== Rattus norvegicus Ddx4 Probable ATP-dependent RNA helicase DDX4 ==

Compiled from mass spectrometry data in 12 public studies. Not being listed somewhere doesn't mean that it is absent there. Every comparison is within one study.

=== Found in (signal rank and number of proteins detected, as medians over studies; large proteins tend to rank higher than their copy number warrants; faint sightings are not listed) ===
spermatocytes — no. 340 of 4300 (1 study)
spermatids — no. 340 of 4200 (1 study)
testis — no. 370 of 3000 (4 studies, 180 to 620)
spleen — no. 920 of 2600 (1 study)
muscle — no. 690 of 1400 (1 study)
skeletal muscle — no. 880 of 1700 (1 study)
kidney — no. 1200 of 2800 (2 studies, 1100 to 1300)
cardiomyocytes — no. 960 of 1500 (1 study)
liver — no. 1300 of 2400 (6 studies, 730 to 2600)
brain — no. 1400 of 2800 (2 studies, 1300 to 1600)
lung — no. 1400 of 2700 (1 study)
PC12 cells — no. 1200 of 1900 (1 study)
Sertoli cells — no. 1900 of 4400 (1 study)
lateral septum — no. 2300 of 3800 (1 study)

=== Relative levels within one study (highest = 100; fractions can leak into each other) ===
testis 100, spleen 31, liver 27, skeletal muscle 26, down to lung 14
testis 100

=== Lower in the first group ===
bile acid diet (1% w/w, 10 days) vs control diet, in colonic epithelial cells isolated from male Wistar Munich rats: 1.4x (n=5)

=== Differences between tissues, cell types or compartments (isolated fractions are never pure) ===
testis vs liver, both fresh frozen, in Rattus norvegicus: 5.2x higher (n=4)
testis vs kidney, in Rattus norvegicus: quantified only in testis (n=4)
testis vs liver, in Rattus norvegicus: 2.9x higher (n=3)